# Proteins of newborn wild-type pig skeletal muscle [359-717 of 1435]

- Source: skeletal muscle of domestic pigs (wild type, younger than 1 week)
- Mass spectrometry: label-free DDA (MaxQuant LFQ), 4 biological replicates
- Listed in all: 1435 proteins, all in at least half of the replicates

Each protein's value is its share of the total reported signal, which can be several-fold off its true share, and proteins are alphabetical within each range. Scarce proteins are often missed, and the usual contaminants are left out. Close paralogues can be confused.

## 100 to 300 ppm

| Gene or accession | Name |
| --- | --- |
| ACY1 | Aminoacylase-1 |
| ADSS1 | Adenylosuccinate synthetase isozyme 1 |
| C3 | Complement C3 |
| CAV3 | Caveolin-3 |
| COX7A1 | Cytochrome c oxidase subunit 7A1, mitochondrial |
| DLST | Dihydrolipoyllysine-residue succinyltransferase component of 2-oxoglutarate dehydrogenase complex, mitochondrial |
| EEF1B | Elongation factor 1-beta |
| GLRX | Glutaredoxin-1 |
| HPX | Hemopexin |
| MT-ATP8 | ATP synthase F(0) complex subunit 8 |
| MYL6 | Myosin light polypeptide 6 |
| NP_001038040.1 | isocitrate dehydrogenase |
| NP_001093665.1 | eukaryotic initiation factor 4A-II |
| NP_001107756.1 | 60S ribosomal protein L5 |
| NP_001163993.1 | T-complex protein 1 subunit eta |
| NP_001183950.1 | hydroxysteroid dehydrogenase-like protein 2 |
| NP_001230274.1 | 60S ribosomal protein L13 |
| NP_001230317.1 | heat shock protein beta-7 |
| NP_001231079.1 | transgelin |
| NP_001231086.1 | peptidyl-prolyl cis-trans isomerase FKBP3 |
| NP_001231105.1 | MICOS complex subunit MIC19 |
| NP_001231230.1 | importin-5 |
| PCMT1 | Protein-L-isoaspartate(D-aspartate) O-methyltransferase |
| PLG | Plasminogen |
| PPP1CB | Serine/threonine-protein phosphatase PP1-beta catalytic subunit |
| PRDX6 | Peroxiredoxin-6 |
| PRKAR1A | cAMP-dependent protein kinase type I-alpha regulatory subunit |
| PRXL2B | Prostamide/prostaglandin F synthase |
| RNH1 | Ribonuclease inhibitor |
| RPL10 | Large ribosomal subunit protein uL16 |
| RPL22 | Large ribosomal subunit protein eL22 |
| RPS17 | Small ribosomal subunit protein eS17 |
| TFRC | Transferrin receptor protein 1 |
| XP_001925705.4 | serine--tRNA ligase, cytoplasmic |
| XP_001928111.1 | 14-3-3 protein eta |
| XP_001929155.3 | GMP reductase 1 isoform X2 |
| XP_003123233.2 | NADH dehydrogenase |
| XP_003125080.1 | sepiapterin reductase |
| XP_003126970.2 | nuclear transport factor 2 |
| XP_003127984.1 | plasminogen activator inhibitor 1 RNA-binding protein isoform X1 |
| XP_003129141.2 | starch-binding domain-containing protein 1 |
| XP_003130153.1 | fibromodulin |
| XP_003131576.3 | importin subunit beta-1 |
| XP_003131820.1 | 60S ribosomal protein L23a |
| XP_003133314.1 | aspartate--tRNA ligase, cytoplasmic isoform X1 |
| XP_003134215.1 | NADH dehydrogenase |
| XP_003134775.1 | NADH dehydrogenase |
| XP_003135546.1 | isocitrate dehydrogenase |
| XP_003354039.2 | lamin-B2 |
| XP_003360037.3 | protein-glutamine gamma-glutamyltransferase 2 |
| XP_005661680.1 | histidine triad nucleotide-binding protein 1 |
| XP_005661711.1 | heat shock 70 kDa protein 4 |
| XP_005662075.1 | T-complex protein 1 subunit zeta |
| XP_005662305.1 | asporin isoform X1 |
| XP_005663224.1 | NADH dehydrogenase |
| XP_005663912.1 | heterogeneous nuclear ribonucleoprotein A1 isoform X2 |
| XP_005670765.1 | short-chain specific acyl-CoA dehydrogenase, mitochondrial isoform X1 |
| XP_013840673.2 | myosin light chain kinase 2, skeletal/cardiac muscle |
| XP_013843758.1 | proliferation-associated protein 2G4 isoform X1 |
| XP_013846116.1 | nucleophosmin |
| XP_013850634.1 | matrin-3 isoform X4 |
| XP_020919438.1 | ATP-dependent RNA helicase A isoform X1 |
| XP_020921569.1 | collagen alpha-1(IV) chain |
| XP_020922018.1 | tropomodulin-1 |
| XP_020922794.1 | prohibitin |
| XP_020923522.1 | myosin-10 |
| XP_020924177.1 | inter-alpha-trypsin inhibitor heavy chain H4 isoform X10 |
| XP_020924610.1 | store-operated calcium entry regulator STIMATE isoform X2 |
| XP_020925256.1 | glycogenin-1 isoform X2 |
| XP_020926897.1 | fragile X mental retardation syndrome-related protein 1 isoform X1 |
| XP_020927849.1 | nebulin-related-anchoring protein isoform X2 |
| XP_020928151.1 | myopalladin isoform X1 |
| XP_020929234.1 | dihydropyrimidinase-related protein 2 isoform X2 |
| XP_020929556.1 | heterogeneous nuclear ribonucleoprotein F |
| XP_020932171.1 | xin actin-binding repeat-containing protein 2 isoform X1 |
| XP_020934876.1 | 3-hydroxyisobutyrate dehydrogenase, mitochondrial |
| XP_020937987.1 | myozenin-3 isoform X2 |
| XP_020938530.1 | EH domain-containing protein 1 |
| XP_020939457.1 | interleukin enhancer-binding factor 3 isoform X4 |
| XP_020939716.1 | perilipin-4 isoform X3 |
| XP_020940687.1 | 40S ribosomal protein S14 |
| XP_020940888.1 | protein kinase C and casein kinase substrate in neurons protein 3 |
| XP_020943521.1 | 14-3-3 protein theta |
| XP_020944244.1 | 60S ribosomal protein L30 isoform X1 |
| XP_020945400.1 | pre-B-cell leukemia transcription factor-interacting protein 1 |
| XP_020947146.1 | probable ATP-dependent RNA helicase DDX17, partial |
| XP_020949269.1 | delta(3,5)-Delta(2,4)-dienoyl-CoA isomerase, mitochondrial isoform X2 |
| XP_020949450.1 | alanine--tRNA ligase, cytoplasmic |
| XP_020951556.1 | splicing factor, proline- and glutamine-rich isoform X1 |
| XP_020951657.1 | adenylyl cyclase-associated protein 1 isoform X1 |
| XP_020953511.1 | 60S ribosomal protein L10a isoform X1 |
| XP_020955873.1 | adenylyl cyclase-associated protein 2 |
| XP_020957888.1 | voltage-dependent calcium channel subunit alpha-2/delta-1 isoform X17 |

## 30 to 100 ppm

| Gene or accession | Protein name |
| --- | --- |
| AKR1A1 | Aldo-keto reductase family 1 member A1 |
| ANXA1 | Annexin A1 |
| APOC3 | Apolipoprotein C-III |
| ATP1B1 | Sodium/potassium-transporting ATPase subunit beta-1 |
| CAMK2D | Calcium/calmodulin-dependent protein kinase type II subunit delta |
| CAPN3 | Calpain-3 |
| CAPNS1 | Calpain small subunit 1 |
| DCTN2 | Dynactin subunit 2 |
| DDX39B | Spliceosome RNA helicase DDX39B |
| DHRS4 | Dehydrogenase/reductase SDR family member 4 |
| EIF2S3 | Eukaryotic translation initiation factor 2 subunit 3 |
| ESD | S-formylglutathione hydrolase |
| F2 | Prothrombin |
| GANAB | Neutral alpha-glucosidase AB |
| GLUD1 | Glutamate dehydrogenase 1, mitochondrial |
| HMGB2 | High mobility group protein B2 |
| MT-ND2 | NADH-ubiquinone oxidoreductase chain 2 |
| MT-ND4 | NADH-ubiquinone oxidoreductase chain 4 |
| MTX2 | Metaxin-2 |
| NME2 | Nucleoside diphosphate kinase B |
| NP_001020387.1 | histone H1.2 |
| NP_001038037.3 | myosin regulatory light chain 2 protein isoform 1 |
| NP_001041537.1 | ADP-ribosylation factor 4 |
| NP_001090944.2 | NADH dehydrogenase |
| NP_001090953.1 | cytochrome c oxidase subunit 7A2, mitochondrial |
| NP_001090965.1 | cystatin-B |
| NP_001093658.1 | calpain-2 catalytic subunit |
| NP_001095294.1 | complement factor B precursor |
| NP_001116558.1 | basigin precursor |
| NP_001116568.1 | hsp90 co-chaperone Cdc37 |
| NP_001116676.1 | tenascin-X precursor |
| NP_001123432.1 | reticulon-2 |
| NP_001131100.1 | growth factor receptor-bound protein 2 |
| NP_001132944.1 | proteasome subunit alpha type-6 |
| NP_001137188.1 | dual specificity mitogen-activated protein kinase kinase 1 |
| NP_001137400.1 | xin actin-binding repeat-containing protein 1 |
| NP_001138373.1 | proteasome subunit alpha type-5 |
| NP_001139226.1 | telethonin |
| NP_001171999.1 | ran-specific GTPase-activating protein |
| NP_001172061.2 | leukotriene A-4 hydrolase |
| NP_001177159.1 | importin subunit alpha-4 |
| NP_001182043.1 | dynein light chain 1, cytoplasmic |
| NP_001182048.1 | protein disulfide-isomerase A6 precursor |
| NP_001229989.1 | ras-related protein Rab-10 |
| NP_001230144.1 | exportin-2 |
| NP_001230149.1 | lon protease homolog, mitochondrial |
| NP_001230320.1 | ubiquitin-conjugating enzyme E2 variant 2 |
| NP_001230363.1 | tubulin beta-2B chain |
| NP_001230377.1 | eukaryotic translation initiation factor 4H isoform 2 |
| NP_001230406.1 | 26S proteasome non-ATPase regulatory subunit 2 |
| NP_001230502.1 | protein FAM162A |
| NP_001230514.1 | ras-related C3 botulinum toxin substrate 1 |
| NP_001230525.1 | KH domain-containing, RNA-binding, signal transduction-associated protein 1 |
| NP_001230581.1 | proteasome subunit alpha type-7 |
| NP_001230622.1 | heterogeneous nuclear ribonucleoproteins C1/C2 isoform 1 |
| NP_001230825.1 | glutaredoxin-3 |
| NP_001230874.1 | heat shock protein 75 kDa, mitochondrial |
| NP_001230997.1 | 60S ribosomal protein L13a isoform 1 |
| NP_001230999.1 | 40S ribosomal protein S11 |
| NP_001231080.1 | 26S proteasome regulatory subunit 4 |
| NP_001231165.1 | SH3 domain-binding glutamic acid-rich protein |
| NP_001231279.1 | carboxymethylenebutenolidase homolog |
| NP_001231282.1 | proteasome subunit beta type-1 |
| NP_001231379.1 | nucleoside diphosphate kinase 3 isoform 2 precursor |
| NP_001231384.1 | proteasome subunit beta type-4 |
| NP_001231397.1 | proteasome subunit alpha type-4 |
| NP_001231560.1 | cytoskeleton-associated protein 4 |
| NP_001231568.1 | histidine-rich glycoprotein precursor |
| NP_001231575.1 | NADH dehydrogenase |
| NP_001231616.1 | 60S ribosomal protein L36 |
| NP_001231672.1 | NADH dehydrogenase |
| NP_001231758.1 | 40S ribosomal protein S13 |
| NP_001231864.1 | transaldolase |
| NP_001231908.1 | acyl-coenzyme A thioesterase 13 |
| NP_001231917.1 | NADH dehydrogenase |
| NP_001231927.1 | transcription factor BTF3 |
| NP_001231937.1 | 26S proteasome regulatory subunit 7 |
| NP_001254763.1 | protein disulfide-isomerase A4 precursor |
| NP_001302675.1 | carbonyl reductase |
| NP_001302707.1 | PDZ and LIM domain protein 1 |
| NP_999111.1 | four and a half LIM domains protein 3 |
| NP_999423.2 | cAMP-dependent protein kinase type II-alpha regulatory subunit |
| PHGDH | D-3-phosphoglycerate dehydrogenase |
| PPP2CA | Serine/threonine-protein phosphatase 2A catalytic subunit alpha isoform |
| PTBP1 | Polypyrimidine tract-binding protein 1 |
| QDPR | Dihydropteridine reductase |
| RAB1B | Ras-related protein Rab-1B |
| RPL21 | Large ribosomal subunit protein eL21 |
| RPL23 | Large ribosomal subunit protein uL14 |
| RPL27 | Large ribosomal subunit protein eL27 |
| RPL31 | Large ribosomal subunit protein eL31 |
| RPL32 | Large ribosomal subunit protein eL32 |
| RPN1 | Dolichyl-diphosphooligosaccharide--protein glycosyltransferase subunit 1 |
| RPS15 | Small ribosomal subunit protein uS19 |
| RPS16 | Small ribosomal subunit protein uS9 |
| RPS20 | Small ribosomal subunit protein uS10 |
| RPS21 | Small ribosomal subunit protein eS21 |
| RTCB | RNA-splicing ligase RtcB homolog |
| TPM4 | Tropomyosin alpha-4 chain |
| TTR | Transthyretin |
| TUBA1B | Tubulin alpha-1B chain |
| TXN | Thioredoxin |
| VAPB | Vesicle-associated membrane protein-associated protein B |
| XP_001924480.2 | proteasome subunit beta type-5 |
| XP_001925115.3 | inorganic pyrophosphatase |
| XP_001925819.3 | ubiquitin carboxyl-terminal hydrolase 5 isoform X3 |
| XP_001925861.1 | calcium uniporter protein, mitochondrial isoform X1 |
| XP_001925937.3 | 26S proteasome non-ATPase regulatory subunit 1 |
| XP_001927163.3 | keratocan |
| XP_001927782.1 | polyadenylate-binding protein 1 |
| XP_001927837.1 | annexin A7 isoform X2 |
| XP_001927901.1 | UV excision repair protein RAD23 homolog B |
| XP_001927992.1 | lactoylglutathione lyase |
| XP_001928377.1 | eukaryotic translation initiation factor 3 subunit A |
| XP_001928782.2 | 26S protease regulatory subunit 10B |
| XP_001929141.1 | ubiquinone biosynthesis monooxygenase COQ6, mitochondrial |
| XP_001929620.1 | heat shock protein beta-8 |
| XP_001929666.1 | kelch-like protein 31 |
| XP_003121981.4 | phosphoglucomutase-like protein 5 |
| XP_003122699.2 | DNA damage-binding protein 1 |
| XP_003122917.2 | pyruvate dehydrogenase protein X component, mitochondrial |
| XP_003123013.1 | proteasome subunit alpha type-1 |
| XP_003124114.4 | dihydropyrimidinase-related protein 3 |
| XP_003124794.2 | elongin-B |
| XP_003125917.1 | synaptophysin-like protein 2 isoform X2 |
| XP_003126030.2 | NADH-cytochrome b5 reductase 3-like |
| XP_003126523.1 | Y-box-binding protein 3 isoform X1 |
| XP_003126763.1 | NADH dehydrogenase |
| XP_003126904.2 | lysine--tRNA ligase isoform X2 |
| XP_003127229.3 | 40S ribosomal protein S19 isoform X2 |
| XP_003127335.2 | sarcoplasmic reticulum histidine-rich calcium-binding protein |
| XP_003128180.1 | alpha-1B-glycoprotein |
| XP_003128181.1 | 40S ribosomal protein S5 |
| XP_003128705.1 | prostaglandin reductase 2 isoform X1 |
| XP_003129916.2 | heat shock protein beta-2 |
| XP_003129968.1 | 40S ribosomal protein S25 |
| XP_003131314.1 | beta-2-glycoprotein 1 isoform X1 |
| XP_003131408.3 | dual specificity protein phosphatase 3 |
| XP_003131557.1 | 60S ribosomal protein L19 |
| XP_003131575.2 | puromycin-sensitive aminopeptidase |
| XP_003132357.4 | succinate--CoA ligase |
| XP_003132625.1 | fetuin-B |
| XP_003134070.2 | 28S ribosomal protein S36, mitochondrial |
| XP_003134854.3 | glycine--tRNA ligase |
| XP_003135104.1 | NADH dehydrogenase |
| XP_003135523.1 | biglycan isoform X2 |
| XP_003353925.2 | mitochondrial carrier homolog 2 |
| XP_003354038.1 | mitochondrial import inner membrane translocase subunit Tim13 |
| XP_003354151.1 | cAMP-dependent protein kinase catalytic subunit alpha isoform X2 |
| XP_003355118.1 | mitochondrial pyruvate carrier 2 |
| XP_003355612.1 | serine-threonine kinase receptor-associated protein |
| XP_003355965.1 | flavin reductase (NADPH) |
| XP_003356047.1 | protein arginine N-methyltransferase 1 isoform X2 |
| XP_003356343.3 | tyrosine--tRNA ligase, cytoplasmic isoform X1 |
| XP_003357777.1 | cytoplasmic aconitate hydratase |
| XP_003359029.4 | NADH dehydrogenase |
| XP_003360205.2 | protein phosphatase 1 regulatory subunit 3A |
| XP_003361930.1 | NADH dehydrogenase |
| XP_003480823.2 | NADH dehydrogenase |
| XP_003481157.2 | glycerol-3-phosphate phosphatase |
| XP_003481579.1 | hsc70-interacting protein |
| XP_003482544.2 | 60S ribosomal protein L27a |
| XP_003483583.1 | phosphoglycerate mutase 1 |
| XP_003484071.1 | calumenin isoform X1 |
| XP_005652497.1 | serum deprivation-response protein |
| XP_005652579.1 | poly(rC)-binding protein 2 isoform X3 |
| XP_005655354.1 | 60S ribosomal protein L8 |
| XP_005656456.1 | methylmalonate-semialdehyde dehydrogenase |
| XP_005660263.1 | histidine triad nucleotide-binding protein 2, mitochondrial isoform X2 |
| XP_005660499.1 | 60S ribosomal protein L12 |
| XP_005660979.1 | 26S protease regulatory subunit 6A isoform X2 |
| XP_005661458.2 | NADH dehydrogenase |
| XP_005661707.1 | cytochrome b-c1 complex subunit 8 |
| XP_005663205.1 | 4-trimethylaminobutyraldehyde dehydrogenase isoform X1 |
| XP_005663466.1 | interleukin enhancer-binding factor 2 |
| XP_005663949.1 | prostaglandin E synthase 3 isoform X2 |
| XP_005664319.2 | ubiquitin-conjugating enzyme E2 N |
| XP_005666819.2 | general vesicular transport factor p115 |
| XP_005667226.2 | mth938 domain-containing protein |
| XP_005669190.1 | myb-binding protein 1A isoform X2 |
| XP_005669590.1 | inosine-5-monophosphate dehydrogenase 2 isoform X1 |
| XP_005672502.2 | NADH dehydrogenase |
| XP_005674061.1 | B-cell receptor-associated protein 31 isoform X2 |
| XP_013833856.2 | serpin A3-5 |
| XP_013834051.1 | 60S ribosomal protein L9 isoform X1 |
| XP_013836978.2 | kelch-like protein 40 |
| XP_013837334.2 | leiomodin-3 |
| XP_013839642.1 | 26S proteasome non-ATPase regulatory subunit 14 |
| XP_013848215.2 | laminin subunit alpha-4 |
| XP_013848230.2 | acylphosphatase-2 isoform X1 |
| XP_013848274.2 | collagen alpha-1(XII) chain isoform X2 |
| XP_013849177.1 | protein NipSnap homolog 3A-like isoform X2 |
| XP_013851035.1 | RNA-binding protein FUS isoform X1 |
| XP_013851302.1 | fumarylacetoacetate hydrolase domain-containing protein 2 |
| XP_013851496.2 | dysferlin |
| XP_013851951.1 | NADH dehydrogenase |
| XP_013854647.1 | polyadenylate-binding protein 4 isoform X11 |
| XP_013854793.2 | dnaJ homolog subfamily B member 4 isoform X1 |
| XP_020921568.1 | collagen alpha-2(IV) chain |
| XP_020923109.1 | 26S proteasome non-ATPase regulatory subunit 11 |
| XP_020923218.1 | unconventional myosin-Ic isoform X4 |
| XP_020923404.1 | complement component 1 Q subcomponent-binding protein, mitochondrial |
| XP_020924121.1 | 60S ribosomal protein L15 isoform X1 |
| XP_020924272.1 | eukaryotic translation initiation factor 4 gamma 1 isoform X17 |
| XP_020924419.1 | dystroglycan |
| XP_020925016.1 | cullin-associated NEDD8-dissociated protein 2 isoform X1 |
| XP_020925095.1 | ras-related protein Rab-7a isoform X1 |
| XP_020926311.1 | glutamine--tRNA ligase |
| XP_020926795.1 | 60S ribosomal protein L7a |
| XP_020926968.1 | mitochondrial import receptor subunit TOM70 |
| XP_020927281.1 | programmed cell death 6-interacting protein isoform X2 |
| XP_020927548.1 | saposin-B-Val isoform X5 |
| XP_020930354.1 | collagen alpha-2(V) chain isoform X1 |
| XP_020931811.1 | obg-like ATPase 1 |
| XP_020932204.1 | myotilin isoform X1 |
| XP_020932909.1 | ADP-ribosylation factor 1 isoform X3 |
| XP_020933357.1 | cardiomyopathy-associated protein 5 isoform X1 |
| XP_020933449.1 | carnitine O-acetyltransferase isoform X1 |
| XP_020933514.1 | 60S ribosomal protein L17 isoform X1 |
| XP_020933696.1 | ribosome-binding protein 1 isoform X2 |
| XP_020935071.1 | RNA-binding motif protein, X chromosome isoform X1 |
| XP_020935759.1 | nucleosome assembly protein 1-like 4 isoform X2 |
| XP_020936354.1 | phosphorylase b kinase regulatory subunit alpha, skeletal muscle isoform isoform X5 |
| XP_020938399.1 | NADH dehydrogenase |
| XP_020938403.1 | glutathione S-transferase P-like isoform X3 |
| XP_020939646.1 | far upstream element-binding protein 2 isoform X2 |
| XP_020939854.1 | junctional sarcoplasmic reticulum protein 1 |
| XP_020940040.1 | PDZ and LIM domain protein 7 isoform X6 |
| XP_020940443.1 | transforming growth factor-beta-induced protein ig-h3 |
| XP_020940689.1 | synaptopodin |
| XP_020941922.1 | mitochondrial fission 1 protein |
| XP_020942055.1 | cytochrome c oxidase subunit 6A2, mitochondrial |
| XP_020942212.1 | 40S ribosomal protein S15a isoform X1 |
| XP_020942455.1 | 40S ribosomal protein S2 |
| XP_020942490.1 | hydroxyacylglutathione hydrolase, mitochondrial isoform X8 |
| XP_020943481.1 | ATP-dependent RNA helicase DDX1 |
| XP_020943699.1 | eukaryotic translation initiation factor 3 subunit C |
| XP_020944110.1 | monocarboxylate transporter 1 isoform X1 |
| XP_020945342.1 | heterogeneous nuclear ribonucleoprotein Q isoform X3 |
| XP_020945693.1 | ras-related protein Rap-1A isoform X1 |
| XP_020945990.1 | kynurenine--oxoglutarate transaminase 3 isoform X4 |
| XP_020946001.1 | N(G),N(G)-dimethylarginine dimethylaminohydrolase 1 isoform X1 |
| XP_020946138.1 | alanine aminotransferase 1 isoform X4 |
| XP_020946420.1 | rho-related GTP-binding protein RhoC isoform X1 |
| XP_020947160.1 | myristoylated alanine-rich C-kinase substrate |
| XP_020947410.1 | protein phosphatase 1 regulatory subunit 1A |
| XP_020947723.1 | dynamin-1-like protein isoform X8 |
| XP_020948034.1 | pregnancy zone protein |
| XP_020949539.1 | peptidyl-prolyl cis-trans isomerase B |
| XP_020949999.1 | talin-2 isoform X6 |
| XP_020950008.1 | heterogeneous nuclear ribonucleoprotein L |
| XP_020950042.1 | 26S protease regulatory subunit 6B |
| XP_020950538.1 | 40S ribosomal protein S9 |
| XP_020950674.1 | 60S ribosomal protein L28 isoform X1 |
| XP_020951502.1 | adenylate kinase 2, mitochondrial isoform X2 |
| XP_020951713.1 | vesicle-associated membrane protein-associated protein A isoform X2 |
| XP_020952101.1 | nexilin isoform X3 |
| XP_020953154.1 | guanine nucleotide-binding protein G(I)/G(S)/G(T) subunit beta-1 |
| XP_020954121.1 | chloride intracellular channel protein 1 |
| XP_020955331.1 | serpin A3-8 |
| XP_020955819.1 | thioredoxin domain-containing protein 5 |
| XP_020955928.1 | aminoacyl tRNA synthase complex-interacting multifunctional protein 1 isoform X1 |
| XP_020957544.1 | heterogeneous nuclear ribonucleoprotein D0 isoform X4 |
| XP_020957573.1 | nidogen-2 isoform X1 |
| XP_020957784.1 | fermitin family homolog 2 isoform X4 |
| XP_020958334.1 | 40S ribosomal protein S27-like |